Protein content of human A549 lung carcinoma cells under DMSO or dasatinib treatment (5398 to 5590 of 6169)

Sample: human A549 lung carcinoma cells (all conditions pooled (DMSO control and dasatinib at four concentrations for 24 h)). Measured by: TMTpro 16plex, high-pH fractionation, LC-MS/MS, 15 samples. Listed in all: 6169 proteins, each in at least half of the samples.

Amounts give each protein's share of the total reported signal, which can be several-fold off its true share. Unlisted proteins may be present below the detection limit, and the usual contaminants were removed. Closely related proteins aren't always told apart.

5398. Ubiquitin carboxyl-terminal hydrolase 28 (USP28) [Q96RU2]  4.4 ppm
5399. Zinc finger protein 800 (ZNF800) [Q2TB10]  4.4 ppm
5400. Zinc finger protein 507 (ZNF507) [Q8TCN5]  4.4 ppm
5401. NAD-dependent protein deacylase sirtuin-5, mitochondrial (SIRT5) [Q9NXA8]  4.4 ppm
5402. Cilia- and flagella-associated protein 418 (CFAP418) [Q96NL8]  4.4 ppm
5403. Adenylosuccinate synthetase isozyme 1 (ADSS1) [Q8N142]  4.4 ppm
5404. Nuclear receptor coactivator 4 (NCOA4) [Q13772]  4.4 ppm
5405. Protein ARV1 (ARV1) [Q9H2C2]  4.4 ppm
5406. Cytoplasmic tRNA 2-thiolation protein 2 (CTU2) [Q2VPK5]  4.4 ppm
5407. Fanconi anemia group D2 protein (FANCD2) [Q9BXW9]  4.3 ppm
5408. Tubulin--tyrosine ligase (TTL) [Q8NG68]  4.3 ppm
5409. Folliculin (FLCN) [Q8NFG4]  4.3 ppm
5410. KAT8 regulatory NSL complex subunit 2 (KANSL2) [Q9H9L4]  4.3 ppm
5411. Histone-lysine N-methyltransferase 2A (KMT2A) [Q03164]  4.3 ppm
5412. Rho family-interacting cell polarization regulator 1 (RIPOR1) [Q6ZS17]  4.3 ppm
5413. Transmembrane protein 115 (TMEM115) [Q12893]  4.3 ppm
5414. Charged multivesicular body protein 4c (CHMP4C) [Q96CF2]  4.3 ppm
5415. Ribosomal protein S6 kinase alpha-4 (RPS6KA4) [O75676]  4.3 ppm
5416. MAX gene-associated protein (MGA) [Q8IWI9]  4.3 ppm
5417. Hamartin (TSC1) [Q92574]  4.3 ppm
5418. Inositol 1,4,5-trisphosphate-gated calcium channel ITPR2 (ITPR2) [Q14571]  4.3 ppm
5419. Thrombomodulin (THBD) [P07204]  4.3 ppm
5420. Tumor necrosis factor receptor superfamily member 5 (CD40) [P25942]  4.3 ppm
5421. Bifunctional heparan sulfate N-deacetylase/N-sulfotransferase 1 (NDST1) [P52848]  4.3 ppm
5422. Gamma-aminobutyric acid receptor-associated protein-like 2 (GABARAPL2) [P60520]  4.3 ppm
5423. Tectonin beta-propeller repeat-containing protein 1 (TECPR1) [Q7Z6L1]  4.3 ppm
5424. EGF domain-specific O-linked N-acetylglucosamine transferase (EOGT) [Q5NDL2]  4.3 ppm
5425. Mismatch repair endonuclease PMS2 (PMS2) [P54278]  4.3 ppm
5426. Polyhomeotic-like protein 3 (PHC3) [Q8NDX5]  4.3 ppm
5427. Cyclin-D1-binding protein 1 (CCNDBP1) [O95273]  4.3 ppm
5428. TELO2-interacting protein 1 homolog (TTI1) [O43156]  4.3 ppm
5429. Leucine-rich repeat-containing protein 1 (LRRC1) [Q9BTT6]  4.3 ppm
5430. Intraflagellar transport protein 122 homolog (IFT122) [Q9HBG6]  4.2 ppm
5431. Protein FAM98C (FAM98C) [Q17RN3]  4.2 ppm
5432. Protein FAM193A (FAM193A/FAM193B) [P78312]  4.2 ppm
5433. Carbohydrate sulfotransferase 3 (CHST3) [Q7LGC8]  4.2 ppm
5434. MAGUK p55 subfamily member 2 (MPP2) [Q14168]  4.2 ppm
5435. Nuclear transcription factor Y subunit alpha (NFYA) [P23511]  4.2 ppm
5436. ATP-binding cassette sub-family C member 5 (ABCC5) [O15440]  4.2 ppm
5437. FHF complex subunit HOOK-interacting protein 1B (FHIP1B) [Q8N612]  4.2 ppm
5438. Inositol polyphosphate 1-phosphatase (INPP1) [P49441]  4.2 ppm
5439. Sushi domain-containing protein 2 (SUSD2) [Q9UGT4]  4.2 ppm
5440. Ankyrin repeat domain-containing protein 54 (ANKRD54) [Q6NXT1]  4.2 ppm
5441. Secreted frizzled-related protein 1 (SFRP1) [Q8N474]  4.2 ppm
5442. Phospholysine phosphohistidine inorganic pyrophosphate phosphatase (LHPP) [Q9H008]  4.2 ppm
5443. Arylsulfatase B (ARSB) [P15848]  4.2 ppm
5444. Proteinase-activated receptor 2 (F2RL1) [P55085]  4.2 ppm
5445. AN1-type zinc finger protein 1 (ZFAND1) [Q8TCF1]  4.2 ppm
5446. Ubiquitin-associated domain-containing protein 1 (UBAC1) [Q9BSL1]  4.2 ppm
5447. CD320 antigen (CD320) [Q9NPF0]  4.2 ppm
5448. cAMP-dependent protein kinase type II-beta regulatory subunit (PRKAR2B) [P31323]  4.2 ppm
5449. UPF0538 protein C2orf76 (C2orf76) [Q3KRA6]  4.2 ppm
5450. G protein-regulated inducer of neurite outgrowth 1 (GPRIN1) [Q7Z2K8]  4.2 ppm
5451. Protein FAM118B (FAM118B) [Q9BPY3]  4.2 ppm
5452. SWI/SNF-related matrix-associated actin-dependent regulator of chromatin subfamily A-like protein 1 (SMARCAL1) [Q9NZC9]  4.2 ppm
5453. Peptidyl-prolyl cis-trans isomerase FKBP7 (FKBP7) [Q9Y680]  4.2 ppm
5454. DENN domain-containing protein 5B (DENND5B) [Q6ZUT9]  4.2 ppm
5455. Centrosomal protein of 44 kDa (CEP44) [Q9C0F1]  4.2 ppm
5456. SEC14-like protein 2 (SEC14L2) [O76054]  4.2 ppm
5457. Protein EFR3 homolog A (EFR3A) [Q14156]  4.2 ppm
5458. Arginine-hydroxylase NDUFAF5, mitochondrial (NDUFAF5) [Q5TEU4]  4.1 ppm
5459. Suppressor of tumorigenicity 7 protein (ST7) [Q9NRC1]  4.1 ppm
5460. Centrosomal protein of 135 kDa (CEP135) [Q66GS9]  4.1 ppm
5461. Protein kintoun (DNAAF2) [Q9NVR5]  4.1 ppm
5462. Rab11 family-interacting protein 2 (RAB11FIP2) [Q7L804]  4.1 ppm
5463. Mimecan (OGN) [P20774]  4.1 ppm
5464. Electron transfer flavoprotein-ubiquinone oxidoreductase, mitochondrial (ETFDH) [Q16134]  4.1 ppm
5465. Protein phosphatase Slingshot homolog 1 (SSH1) [Q8WYL5]  4.1 ppm
5466. Protein C3orf33 (C3orf33) [Q6P1S2]  4.1 ppm
5467. Zinc finger homeobox protein 3 (ZFHX3) [Q15911]  4.1 ppm
5468. A-kinase anchor protein 10, mitochondrial (AKAP10) [O43572]  4.1 ppm
5469. Fibromodulin (FMOD) [Q06828]  4.1 ppm
5470. Leukocyte receptor cluster member 1 (LENG1) [Q96BZ8]  4.1 ppm
5471. Growth factor receptor-bound protein 14 (GRB14) [Q14449]  4.1 ppm
5472. Histone chaperone ASF1A (ASF1A) [Q9Y294]  4.1 ppm
5473. [F-actin]-monooxygenase MICAL1 (MICAL1) [Q8TDZ2]  4.1 ppm
5474. Phosphatidylinositide phosphatase SAC2 (INPP5F) [Q9Y2H2]  4.1 ppm
5475. tRNA wybutosine-synthesizing protein 2 homolog (TRMT12) [Q53H54]  4.1 ppm
5476. Transcription factor SPT20 homolog (SUPT20H) [Q8NEM7]  4.1 ppm
5477. Ankyrin repeat domain-containing protein 13A (ANKRD13A) [Q8IZ07]  4 ppm
5478. Cysteine-rich PDZ-binding protein (CRIPT) [Q9P021]  4 ppm
5479. Lipase maturation factor 2 (LMF2) [Q9BU23]  4 ppm
5480. Serine incorporator 1 (SERINC1) [Q9NRX5]  4 ppm
5481. Sideroflexin-5 (SFXN5) [Q8TD22]  4 ppm
5482. Junctional cadherin 5-associated protein (JCAD) [Q9P266]  4 ppm
5483. Kelch-like protein 5 (KLHL5/KLHL4) [Q96PQ7]  4 ppm
5484. Receptor-type tyrosine-protein phosphatase S (PTPRS) [Q13332]  4 ppm
5485. Acetyl-coenzyme A synthetase 2-like, mitochondrial (ACSS1) [Q9NUB1]  4 ppm
5486. Pentatricopeptide repeat-containing protein 2, mitochondrial (PTCD2) [Q8WV60]  4 ppm
5487. Securin-2 (PTTG2/PTTG1/PTTG3P) [Q9NZH5]  4 ppm
5488. Inhibitor of growth protein 4 (ING4) [Q9UNL4]  4 ppm
5489. Sorting nexin-30 (SNX30) [Q5VWJ9]  4 ppm
5490. Syntaxin-binding protein 5 (STXBP5) [Q5T5C0]  4 ppm
5491. Breast cancer anti-estrogen resistance protein 3 (BCAR3) [O75815]  4 ppm
5492. Mitochondrial import receptor subunit TOM6 homolog (TOMM6) [Q96B49]  4 ppm
5493. Multiple epidermal growth factor-like domains protein 9 (MEGF9) [Q9H1U4]  4 ppm
5494. Platelet-activating factor acetylhydrolase 2, cytoplasmic (PAFAH2) [Q99487]  4 ppm
5495. G1/S-specific cyclin-D1 (CCND1) [P24385]  4 ppm
5496. DCN1-like protein 3 (DCUN1D3) [Q8IWE4]  3.9 ppm
5497. Betaine--homocysteine S-methyltransferase 1 (BHMT/BHMT2) [Q93088]  3.9 ppm
5498. PHD finger protein 10 (PHF10) [Q8WUB8]  3.9 ppm
5499. Monocyte differentiation antigen CD14 (CD14) [P08571]  3.9 ppm
5500. Dual specificity protein kinase CLK3 (CLK3) [P49761]  3.9 ppm
5501. Transient receptor potential cation channel subfamily M member 4 (TRPM4) [Q8TD43]  3.9 ppm
5502. Mitochondrial tRNA methylthiotransferase CDK5RAP1 (CDK5RAP1) [Q96SZ6]  3.9 ppm
5503. Histone deacetylase 4 (HDAC4) [P56524]  3.9 ppm
5504. Glycylpeptide N-tetradecanoyltransferase 2 (NMT2) [O60551]  3.9 ppm
5505. Protein PET100 homolog, mitochondrial (PET100) [P0DJ07]  3.9 ppm
5506. Formylglycine-generating enzyme (SUMF1) [Q8NBK3]  3.9 ppm
5507. Phospholipid-transporting ATPase IH (ATP11A) [P98196]  3.9 ppm
5508. Sorting nexin-8 (SNX8) [Q9Y5X2]  3.9 ppm
5509. Dipeptidyl peptidase 8 (DPP8) [Q6V1X1]  3.9 ppm
5510. Vacuolar protein sorting-associated protein 26C (VPS26C) [O14972]  3.9 ppm
5511. Complexin-2 (CPLX2) [Q6PUV4]  3.9 ppm
5512. SH2B adapter protein 1 (SH2B1) [Q9NRF2]  3.9 ppm
5513. TOX high mobility group box family member 4 (TOX4) [O94842]  3.9 ppm
5514. Zinc finger and BTB domain-containing protein 40 (ZBTB40) [Q9NUA8]  3.9 ppm
5515. Microtubule-associated protein 9 (MAP9) [Q49MG5]  3.9 ppm
5516. Spectrin beta chain, non-erythrocytic 2 (SPTBN2) [O15020]  3.9 ppm
5517. BBSome complex member BBS2 (BBS2) [Q9BXC9]  3.9 ppm
5518. BTB/POZ domain-containing protein KCTD21 (KCTD21) [Q4G0X4]  3.9 ppm
5519. Serine/threonine-protein kinase 38-like (STK38L) [Q9Y2H1]  3.9 ppm
5520. Obscurin-like protein 1 (OBSL1) [O75147]  3.8 ppm
5521. Protein argonaute-3 (AGO3) [Q9H9G7]  3.8 ppm
5522. Lysine-specific demethylase 6A (KDM6A) [O15550]  3.8 ppm
5523. Histone acetyltransferase KAT5 (KAT5) [Q92993]  3.8 ppm
5524. Mitochondrial ubiquitin ligase activator of NFKB 1 (MUL1) [Q969V5]  3.8 ppm
5525. Testis development-related protein (TDRP) [Q86YL5]  3.8 ppm
5526. Sin3 histone deacetylase corepressor complex component SDS3 (SUDS3) [Q9H7L9]  3.8 ppm
5527. Protein arginine N-methyltransferase 9 (PRMT9) [Q6P2P2]  3.8 ppm
5528. ETS-related transcription factor Elf-2 (ELF2) [Q15723]  3.8 ppm
5529. Transcription intermediary factor 1-alpha (TRIM24) [O15164]  3.8 ppm
5530. Cilia- and flagella-associated protein 97 (CFAP97) [Q9P2B7]  3.8 ppm
5531. Kynurenine--oxoglutarate transaminase 3 (KYAT3) [Q6YP21]  3.7 ppm
5532. Methyl-CpG-binding domain protein 1 (MBD1) [Q9UIS9]  3.7 ppm
5533. Probable helicase with zinc finger domain (HELZ) [P42694]  3.7 ppm
5534. ER degradation-enhancing alpha-mannosidase-like protein 3 (EDEM3) [Q9BZQ6]  3.7 ppm
5535. Ribosomal protein S6 kinase beta-2 (RPS6KB2) [Q9UBS0]  3.7 ppm
5536. SH3 and multiple ankyrin repeat domains protein 2 (SHANK2) [Q9UPX8]  3.7 ppm
5537. Centrosomal protein of 128 kDa (CEP128) [Q6ZU80]  3.7 ppm
5538. Dual specificity calcium/calmodulin-dependent 3',5'-cyclic nucleotide phosphodiesterase 1C (PDE1C) [Q14123]  3.7 ppm
5539. Protein ECT2 (ECT2) [Q9H8V3]  3.7 ppm
5540. Glycine amidinotransferase, mitochondrial (GATM) [P50440]  3.7 ppm
5541. Bridge-like lipid transfer protein family member 2 (BLTP2) [Q14667]  3.7 ppm
5542. E3 ubiquitin-protein ligase Praja-2 (PJA2) [O43164]  3.7 ppm
5543. Chondroitin sulfate glucuronyltransferase (CHPF2) [Q9P2E5]  3.7 ppm
5544. V-type proton ATPase 116 kDa subunit a 3 (TCIRG1) [Q13488]  3.7 ppm
5545. PAS domain-containing serine/threonine-protein kinase (PASK) [Q96RG2]  3.7 ppm
5546. Vesicle-associated membrane protein 8 (VAMP8) [Q9BV40]  3.7 ppm
5547. Transportin-2 (TNPO2) [O14787]  3.7 ppm
5548. Adhesion G protein-coupled receptor L2 (ADGRL2) [O95490]  3.7 ppm
5549. Serine/arginine-rich splicing factor 8 (SRSF8) [Q9BRL6]  3.7 ppm
5550. Cerebral cavernous malformations 2 protein (CCM2) [Q9BSQ5]  3.7 ppm
5551. Paralemmin-3 (PALM3) [A6NDB9]  3.7 ppm
5552. Dystrophin (DMD) [P11532]  3.7 ppm
5553. Phosphopantothenoylcysteine decarboxylase (PPCDC) [Q96CD2]  3.7 ppm
5554. Protein Jade-3 (JADE3) [Q92613]  3.6 ppm
5555. Cell division control protein 45 homolog (CDC45) [O75419]  3.6 ppm
5556. BOS complex subunit NOMO2 (NOMO2/NOMO3) [Q5JPE7]  3.6 ppm
5557. BRCA1-A complex subunit Abraxas 1 (ABRAXAS1) [Q6UWZ7]  3.6 ppm
5558. Transcription factor ETV6 (ETV6) [P41212]  3.6 ppm
5559. Elongator complex protein 4 (ELP4) [Q96EB1]  3.6 ppm
5560. Bcl-2-like protein 2 (BCL2L2) [Q92843]  3.6 ppm
5561. DNA-binding protein RFX5 (RFX5) [P48382]  3.6 ppm
5562. Transcription initiation factor TFIID subunit 1 (TAF1) [P21675]  3.6 ppm
5563. Transcription initiation factor IIA subunit 2 (GTF2A2) [P52657]  3.6 ppm
5564. F-box/LRR-repeat protein 19 (FBXL19) [Q6PCT2]  3.6 ppm
5565. Mediator of RNA polymerase II transcription subunit 13-like (MED13L) [Q71F56]  3.6 ppm
5566. Testis-expressed protein 30 (TEX30) [Q5JUR7]  3.6 ppm
5567. Seizure 6-like protein 2 (SEZ6L2) [Q6UXD5]  3.6 ppm
5568. Protein FAN (NSMAF) [Q92636]  3.6 ppm
5569. Transmembrane protein 256 (TMEM256) [Q8N2U0]  3.6 ppm
5570. Catechol O-methyltransferase domain-containing protein 1 (COMTD1) [Q86VU5]  3.6 ppm
5571. [Pyruvate dehydrogenase (acetyl-transferring)] kinase isozyme 3, mitochondrial (PDK3) [Q15120]  3.5 ppm
5572. ETS-related transcription factor Elf-1 (ELF1) [P32519]  3.5 ppm
5573. TBC domain-containing protein kinase-like protein (TBCK) [Q8TEA7]  3.5 ppm
5574. Pappalysin-1 (PAPPA) [Q13219]  3.5 ppm
5575. GON-4-like protein (GON4L) [Q3T8J9]  3.5 ppm
5576. Spindle and kinetochore-associated protein 3 (SKA3) [Q8IX90]  3.5 ppm
5577. Tripartite motif-containing protein 44 (TRIM44) [Q96DX7]  3.5 ppm
5578. Protein mono-ADP-ribosyltransferase PARP9 (PARP9) [Q8IXQ6]  3.5 ppm
5579. Putative ribosome-binding factor A, mitochondrial (RBFA) [Q8N0V3]  3.5 ppm
5580. Patatin-like phospholipase domain-containing protein 2 (PNPLA2) [Q96AD5]  3.5 ppm
5581. Polyadenylate-binding protein-interacting protein 2 (PAIP2) [Q9BPZ3]  3.5 ppm
5582. Transcription termination factor 1 (TTF1) [Q15361]  3.5 ppm
5583. GDP-Man:Man(3)GlcNAc(2)-PP-Dol alpha-1,2-mannosyltransferase (ALG11) [Q2TAA5]  3.5 ppm
5584. Cadherin EGF LAG seven-pass G-type receptor 1 (CELSR1) [Q9NYQ6]  3.5 ppm
5585. Deubiquitinase DESI2 (DESI2) [Q9BSY9]  3.5 ppm
5586. GAS2-like protein 1 (GAS2L1) [Q99501]  3.5 ppm
5587. Protein EFR3 homolog B (EFR3B) [Q9Y2G0]  3.5 ppm
5588. Refilin-B (RFLNB) [Q8N5W9]  3.5 ppm
5589. MAPK regulated corepressor interacting protein 2 (MCRIP2) [Q9BUT9]  3.5 ppm
5590. ATR-interacting protein (ATRIP) [Q8WXE1]  3.5 ppm